Protein content of extracellular vesicles released by human MCF-10A breast epithelial cells [1-224 of 449]

Extracellular vesicles (EVs) are membrane-bound particles that cells release into their surroundings, carrying proteins from the cell surface, cytoplasm and endosomes. Here EVs were collected from MCF-10A, a non-tumorigenic human breast epithelial cell line often used as a normal-like comparison for breast cancer lines. Their proteins were identified and quantified by label-free mass spectrometry.

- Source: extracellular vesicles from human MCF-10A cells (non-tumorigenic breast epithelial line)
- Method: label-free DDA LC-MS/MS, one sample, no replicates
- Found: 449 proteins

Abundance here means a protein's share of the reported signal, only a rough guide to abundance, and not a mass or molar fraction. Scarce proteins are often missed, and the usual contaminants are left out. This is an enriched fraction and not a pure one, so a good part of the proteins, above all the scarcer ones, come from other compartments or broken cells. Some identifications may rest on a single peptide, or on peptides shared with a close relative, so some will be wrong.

gene_name	protein_name	abundance (ppm)	known_location
ANXA2	Annexin A2	110000	secreted and extracellular space
CALR	Calreticulin	75000	endoplasmic reticulum and cytoplasm
PDIA3	Protein disulfide-isomerase A3	64000	endoplasmic reticulum and melanosome
ANXA5	Annexin A5	40000	
ANPEP	Aminopeptidase N	34000	cell membrane
ACTG1	Actin, cytoplasmic 2	33000	cytoplasm and cytoskeleton
HSPA5	Endoplasmic reticulum chaperone BiP	25000	endoplasmic reticulum and melanosome
HSPD1	60 kDa heat shock protein, mitochondrial	24000	mitochondrion
GLUD1/GLUD2	Glutamate dehydrogenase 1, mitochondrial	23000	mitochondrion and endoplasmic reticulum
MVP	Major vault protein	19000	cytoplasm and nucleus
SLC3A2	Amino acid transporter heavy chain SLC3A2	18000	apical cell membrane and cell membrane
OLFM1	Noelin	17000	secreted and synapse
CTSD	Cathepsin D	15000	lysosome and melanosome
ANXA1	Annexin A1	15000	nucleus and cytoplasm
SDCBP	Syntenin-1	15000	cell junction and focal adhesion
PDIA4	Protein disulfide-isomerase A4	14000	endoplasmic reticulum and melanosome
ANXA3	Annexin A3	13000	
HSPA8	Heat shock cognate 71 kDa protein	11000	cytoplasm and melanosome
P4HB	Protein disulfide-isomerase	11000	endoplasmic reticulum and melanosome
ITGA6	Integrin alpha-6	11000	cell membrane
MFGE8	Lactadherin	9800	membrane and secreted
HSP90B1	Endoplasmin	8800	endoplasmic reticulum and sarcoplasmic reticulum lumen
ITGB1	Integrin beta-1	8100	cell membrane and cell projection
BSG	Basigin	8000	melanosome and cell membrane
ATP5F1B	ATP synthase F(1) complex subunit beta, mitochondrial	7900	mitochondrion
SOD2	Superoxide dismutase [Mn], mitochondrial	7400	mitochondrion
ATP1A1	Sodium/potassium-transporting ATPase subunit alpha-1	7000	cell membrane and basolateral cell membrane
H2AC14/H2AC12/H2AJ/…	Histone H2A type 1-J	6900	nucleus and chromosome
C1QBP	Complement component 1 Q subcomponent-binding protein, mitochondrial	6600	mitochondrion and nucleus
HK1	Hexokinase-1	6300	mitochondrion and cytoplasm
GAPDH	Glyceraldehyde-3-phosphate dehydrogenase	5900	cytoplasm and cytosol
MDH2	Malate dehydrogenase, mitochondrial	5700	mitochondrion
GANAB	Neutral alpha-glucosidase AB	5200	endoplasmic reticulum and Golgi
H2BC21/H2BC3/H2BC17/…	Histone H2B type 2-E	5100	nucleus and chromosome
EEF1A1P5/EEF1A1	Putative elongation factor 1-alpha-like 3	4900	cytoplasm
ALDOA	Fructose-bisphosphate aldolase A	4800	cytoplasm and myofibril
ITGB4	Integrin beta-4	4700	cell membrane and cell junction
PPIB	Peptidyl-prolyl cis-trans isomerase B	4600	virion and endoplasmic reticulum
ME2	NAD-dependent malic enzyme, mitochondrial	4600	mitochondrion
ANXA4	Annexin A4	4500	zymogen granule membrane
HSPA9	Stress-70 protein, mitochondrial	4300	mitochondrion and nucleus
STOM	Stomatin	4300	cell membrane and cytoplasm
FH	Fumarate hydratase, mitochondrial	4300	mitochondrion and cytoplasm
PAEP	Glycodelin	4300	secreted
MSN	Moesin	4100	cell membrane and cytoplasm
ENO1	Alpha-enolase	4100	cytoplasm and cell membrane
CS	Citrate synthase, mitochondrial	4000	mitochondrion
TUBB4B	Tubulin beta-4B chain	4000	cytoplasm and cytoskeleton
CD109	CD109 antigen	3900	cell membrane
ACTA1/ACTC1/ACTG2/…	Actin, alpha skeletal muscle	3900	cytoplasm and cytoskeleton
UQCRC1	Cytochrome b-c1 complex subunit 1, mitochondrial	3800	mitochondrion
HSPA6/HSPA7	Heat shock 70 kDa protein 6	3500	
PKM	Pyruvate kinase PKM	3500	cytoplasm and nucleus
ANXA8/ANXA8L1	Annexin A8	3400	
ITGA3	Integrin alpha-3	3400	cell membrane and cell projection
TINAGL1	Tubulointerstitial nephritis antigen-like	3400	secreted
ERO1A	ERO1-like protein alpha	3400	endoplasmic reticulum and Golgi
PDCD6IP	Programmed cell death 6-interacting protein	3300	cytoplasm and cytosol
CLTC	Clathrin heavy chain 1	3300	cytoplasmic vesicle membrane and membrane
NPC2	NPC intracellular cholesterol transporter 2	3300	secreted and endoplasmic reticulum
GOT2	Aspartate aminotransferase, mitochondrial	3300	mitochondrion and cell membrane
ECH1	Delta(3,5)-Delta(2,4)-dienoyl-CoA isomerase, mitochondrial	3100	mitochondrion and peroxisome
NT5C3A	Cytosolic 5'-nucleotidase 3A	3000	cytoplasm and endoplasmic reticulum
YWHAZ	14-3-3 protein zeta/delta	2900	cytoplasm and melanosome
UBA52/RPS27A/UBB/…	Ubiquitin-ribosomal protein eL40 fusion protein	2700	cytoplasm and nucleus
VPS54	Vacuolar protein sorting-associated protein 54	2700	Golgi and membrane
LGALS3BP	Galectin-3-binding protein	2600	secreted and extracellular space
ACO2	Aconitate hydratase, mitochondrial	2600	mitochondrion
TUBA1B/TUBA1C/TUBA1A/…	Tubulin alpha-1B chain	2600	cytoplasm and cytoskeleton
CFL1	Cofilin-1	2600	nucleus and cytoplasm
PRMT5	Protein arginine N-methyltransferase 5	2500	cytoplasm and nucleus
GSTP1	Glutathione S-transferase P	2500	cytoplasm and mitochondrion
GNB2	Guanine nucleotide-binding protein G(I)/G(S)/G(T) subunit beta-2	2500	cytoplasm and perinuclear region
ZNF518A	Zinc finger protein 518A	2300	nucleus
ACTBL2	Beta-actin-like protein 2	2300	cytoplasm and cytoskeleton
CTSC	Dipeptidyl peptidase 1	2300	lysosome
ATP5F1A	ATP synthase F(1) complex subunit alpha, mitochondrial	2300	mitochondrion and cell membrane
SDHA	Succinate dehydrogenase [ubiquinone] flavoprotein subunit, mitochondrial	2200	mitochondrion
ITGA2	Integrin alpha-2	2200	membrane
HSPA1B/HSPA1A	Heat shock 70 kDa protein 1B	2200	cytoplasm and cytoskeleton
PTGFRN	Prostaglandin F2 receptor negative regulator	2100	endoplasmic reticulum and Golgi
HSPB1	Heat shock protein beta-1	2000	cytoplasm and nucleus
H1-2	Histone H1.2	2000	nucleus and chromosome
DLST	Dihydrolipoyllysine-residue succinyltransferase component of 2-oxoglutarate dehydrogenase complex, mitochondrial	2000	mitochondrion and nucleus
SLC1A5	Neutral amino acid transporter B(0)	2000	cell membrane and melanosome
GPRC5A	Retinoic acid-induced protein 3	1900	cell membrane and cytoplasmic vesicle membrane
PDIA6	Protein disulfide-isomerase A6	1900	endoplasmic reticulum and cell membrane
YWHAE	14-3-3 protein epsilon	1900	nucleus and cytoplasm
SFN	14-3-3 protein sigma	1800	cytoplasm and nucleus
ECI1	Enoyl-CoA delta isomerase 1, mitochondrial	1700	mitochondrion
HSP90AB1	Heat shock protein HSP 90-beta	1700	cytoplasm and melanosome
H3-3A/H3-5/H3C15/…	Histone H3.3	1700	nucleus and chromosome
RCN1	Reticulocalbin-1	1600	endoplasmic reticulum
HADH	Hydroxyacyl-coenzyme A dehydrogenase, mitochondrial	1600	mitochondrion
PXDN	Peroxidasin homolog	1500	secreted and extracellular space
H4C1	Histone H4	1500	nucleus and chromosome
AASDH	Beta-alanine-activating enzyme	1500	
TUFM	Elongation factor Tu, mitochondrial	1400	mitochondrion
GNS	N-acetylglucosamine-6-sulfatase	1400	lysosome
DLD	Dihydrolipoyl dehydrogenase, mitochondrial	1400	mitochondrion and nucleus
PRDX3	Thioredoxin-dependent peroxide reductase, mitochondrial	1400	mitochondrion and cytoplasm
MYH9	Myosin-9	1400	cytoplasm and cytoskeleton
TACSTD2	Tumor-associated calcium signal transducer 2	1400	membrane
CD44	CD44 antigen	1300	cell membrane and cell projection
LOXL2	Lysyl oxidase homolog 2	1300	secreted and extracellular space
HEXB	Beta-hexosaminidase subunit beta	1300	lysosome and cytoplasmic vesicle
SLC4A8	Electroneutral sodium bicarbonate exchanger 1	1300	apical cell membrane and basolateral cell membrane
GNB1	Guanine nucleotide-binding protein G(I)/G(S)/G(T) subunit beta-1	1300	
PRKCSH	Glucosidase 2 subunit beta	1300	endoplasmic reticulum
TPI1	Triosephosphate isomerase	1300	cytoplasm
NPM1	Nucleophosmin	1200	nucleus and nucleolus
CLIC1	Chloride intracellular channel protein 1	1200	nucleus and cytoplasm
PRDX4	Peroxiredoxin-4	1200	cytoplasm and endoplasmic reticulum
GDI2	Rab GDP dissociation inhibitor beta	1200	cytoplasm and membrane
RPL3	Large ribosomal subunit protein uL3	1200	nucleus and nucleolus
SQOR	Sulfide:quinone oxidoreductase, mitochondrial	1200	mitochondrion
HTRA1	Serine protease HTRA1	1200	cell membrane and secreted
RIC8B	Chaperone Ric-8B	1200	cytoplasm and cell cortex
GRPEL1	GrpE protein homolog 1, mitochondrial	1100	mitochondrion
RPL4	Large ribosomal subunit protein uL4	1100	cytoplasm
TSPAN4	Tetraspanin-4	1000	cell membrane
LDHA	L-lactate dehydrogenase A chain	1000	cytoplasm
C11orf16	Uncharacterized protein C11orf16	1000	
SSBP1	Single-stranded DNA-binding protein, mitochondrial	1000	mitochondrion
RPS8	Small ribosomal subunit protein eS8	980	cytoplasm and membrane
MACROH2A1	Core histone macro-H2A.1	950	nucleus and chromosome
HLA-A	HLA class I histocompatibility antigen, A alpha chain	950	cell membrane and endoplasmic reticulum
OAT	Ornithine aminotransferase, mitochondrial	940	mitochondrion
CRYZ	Quinone oxidoreductase	940	cytoplasm
RPL7	Large ribosomal subunit protein uL30	930	cytoplasm
ATP1B1	Sodium/potassium-transporting ATPase subunit beta-1	920	cell membrane and apical cell membrane
PGK1	Phosphoglycerate kinase 1	920	cytoplasm and cytosol
ALCAM	CD166 antigen	900	cell membrane and cell projection
SFRP1	Secreted frizzled-related protein 1	890	secreted
VDAC1	Non-selective voltage-gated ion channel VDAC1	890	mitochondrion and cell membrane
HADHA	Trifunctional enzyme subunit alpha, mitochondrial	870	mitochondrion
TSC22D4	TSC22 domain family protein 4	860	nucleus and cytoplasm
CAT	Catalase	820	peroxisome
UQCRC2	Cytochrome b-c1 complex subunit 2, mitochondrial	820	mitochondrion
CTSZ	Cathepsin Z	790	lysosome
UPF3A	Regulator of nonsense transcripts 3A	790	nucleus and cytoplasm
CALU	Calumenin	790	endoplasmic reticulum and Golgi
CD81	CD81 antigen	780	cell membrane and basolateral cell membrane
FAHD1	Oxaloacetate tautomerase FAHD1, mitochondrial	780	mitochondrion and cytoplasm
YWHAG	14-3-3 protein gamma	780	cytoplasm and cytosol
SLC7A5	Large neutral amino acids transporter small subunit 1	750	apical cell membrane and cell membrane
CHMP3	Charged multivesicular body protein 3	740	cytoplasm and cytosol
TXNDC5	Thioredoxin domain-containing protein 5	730	endoplasmic reticulum
LAMA3	Laminin subunit alpha-3	710	secreted and extracellular space
GUSB	Beta-glucuronidase	700	lysosome
RPL6	Large ribosomal subunit protein eL6	690	cytoplasm and cytosol
HADHB	Trifunctional enzyme subunit beta, mitochondrial	680	mitochondrion and endoplasmic reticulum
ERP29	Endoplasmic reticulum resident protein 29	680	endoplasmic reticulum and melanosome
YWHAB	14-3-3 protein beta/alpha	670	cytoplasm and melanosome
H1-5	Histone H1.5	670	nucleus and chromosome
TMOD3	Tropomodulin-3	640	cytoplasm and cytoskeleton
EPCAM	Epithelial cell adhesion molecule	640	lateral cell membrane and cell junction
CD82	CD82 antigen	620	cell membrane and cytoplasmic vesicle
NDUFV1	NADH dehydrogenase [ubiquinone] flavoprotein 1, mitochondrial	610	mitochondrion
SLC25A5	ADP/ATP translocase 2	600	mitochondrion and membrane
ANXA11	Annexin A11	600	cytoplasm and melanosome
IFI16	Gamma-interferon-inducible protein 16	580	nucleus and cytoplasm
F11R	Junctional adhesion molecule A	580	cell junction and tight junction
SERPINH1	Serpin H1	550	endoplasmic reticulum
ITGAV	Integrin alpha-V	540	cell membrane and cell junction
TUBB8	Tubulin beta-8 chain	530	cytoplasm and cytoskeleton
PLOD3	Multifunctional procollagen lysine hydroxylase and glycosyltransferase LH3	530	rough endoplasmic reticulum and endoplasmic reticulum
AHNAK	Neuroblast differentiation-associated protein AHNAK	530	nucleus
TGFBI	Transforming growth factor-beta-induced protein ig-h3	520	secreted and extracellular space
MYL12A/MYL12B	Myosin regulatory light chain 12A	520	
HNRNPU	Heterogeneous nuclear ribonucleoprotein U	510	nucleus and chromosome
GPI	Glucose-6-phosphate isomerase	510	cytoplasm and secreted
TIMP1	Metalloproteinase inhibitor 1	500	secreted
ACTB	Actin, cytoplasmic 1	500	cytoplasm and cytoskeleton
TUBB/TUBB2B/TUBB2A	Tubulin beta chain	490	cytoplasm and cytoskeleton
DSG3	Desmoglein-3	490	cell membrane and cell junction
NIPSNAP3A	Protein NipSnap homolog 3A	490	cytoplasm and cytosol
SLC16A3	Monocarboxylate transporter 4	480	cell membrane and basolateral cell membrane
PARK7	Parkinson disease protein 7	480	cell membrane and cytoplasm
VCP	Transitional endoplasmic reticulum ATPase	480	cytoplasm and cytosol
VDAC2	Non-selective voltage-gated ion channel VDAC2	480	mitochondrion and membrane
SDCBP2	Syntenin-2	480	cytoplasm and nucleus
BCAT2	Branched-chain-amino-acid aminotransferase, mitochondrial	470	mitochondrion
RPL7A	Large ribosomal subunit protein eL8	470	cytoplasm
RPL13	Large ribosomal subunit protein eL13	470	cytoplasm
RPL12	Large ribosomal subunit protein uL11	460	cytoplasm
CLIC4	Chloride intracellular channel protein 4	460	cytoplasm and cytoskeleton
PPIC	Peptidyl-prolyl cis-trans isomerase C	450	cytoplasm
TSPAN14	Tetraspanin-14	440	cell membrane
AARSD1	Alanyl-tRNA editing protein Aarsd1	430	cytoplasm
RAP1A/RAP1B/RAP1BL	Ras-related protein Rap-1A	420	cell membrane and cytoplasm
RPS3	Small ribosomal subunit protein uS3	420	cytoplasm and nucleus
LDHB	L-lactate dehydrogenase B chain	420	cytoplasm and mitochondrion
ARHGDIA	Rho GDP-dissociation inhibitor 1	420	cytoplasm
RPL14	Large ribosomal subunit protein eL14	420	cytoplasm
ERAP1	Endoplasmic reticulum aminopeptidase 1	410	endoplasmic reticulum
CLPP	ATP-dependent Clp protease proteolytic subunit, mitochondrial	400	mitochondrion
ATP1B3	Sodium/potassium-transporting ATPase subunit beta-3	400	apical cell membrane and basolateral cell membrane
CREG1	Protein CREG1	400	secreted
GGH	Gamma-glutamyl hydrolase	400	secreted and extracellular space
RPL8	Large ribosomal subunit protein uL2	390	cytoplasm
RYBP	RING1 and YY1-binding protein	390	nucleus and cytoplasm
PLOD2	Procollagen-lysine,2-oxoglutarate 5-dioxygenase 2	390	rough endoplasmic reticulum membrane
TXNRD2	Thioredoxin reductase 2, mitochondrial	380	mitochondrion
LAMC2	Laminin subunit gamma-2	380	secreted and extracellular space
MESD	LRP chaperone MESD	380	endoplasmic reticulum
ASAH1	Acid ceramidase	370	lysosome and secreted
SHMT2	Serine hydroxymethyltransferase, mitochondrial	370	mitochondrion and cytoplasm
GPATCH2L	G patch domain-containing protein 2-like	360	
LAMP1	Lysosome-associated membrane glycoprotein 1	360	lysosome and endosome membrane
FAS	Tumor necrosis factor receptor superfamily member 6	340	cell membrane and membrane raft
LSR	Lipolysis-stimulated lipoprotein receptor	330	cell membrane and cell junction
PEBP1	Phosphatidylethanolamine-binding protein 1	330	cytoplasm
FSCN1	Fascin	330	cytoplasm and cytosol
NDUFS1	NADH-ubiquinone oxidoreductase 75 kDa subunit, mitochondrial	330	mitochondrion
CLCA2	Calcium-activated chloride channel regulator 2	320	cell membrane and basal cell membrane
PHB2	Prohibitin-2	320	mitochondrion and cytoplasm
CD276	CD276 antigen	320	membrane
EEF2	Elongation factor 2	310	cytoplasm and nucleus
ATP5F1D	ATP synthase F(1) complex subunit delta, mitochondrial	310	mitochondrion
S100A14	Protein S100-A14	310	cytoplasm
MANF	Mesencephalic astrocyte-derived neurotrophic factor	310	secreted and endoplasmic reticulum
YWHAQ	14-3-3 protein theta	310	cytoplasm
LAP3	Cytosol aminopeptidase	300	cytoplasm

Annexins lead the list, and familiar vesicle proteins such as syntenin-1, lactadherin, basigin and integrins alpha-6 and beta-1 are present. Endoplasmic reticulum chaperones (calreticulin, PDIA3, BiP, endoplasmin) and mitochondrial enzymes (HSP60, glutamate dehydrogenase, ATP synthase beta, SOD2) also rank high. This suggests the preparation includes material from intracellular membranes or non-vesicular particles besides classical EVs.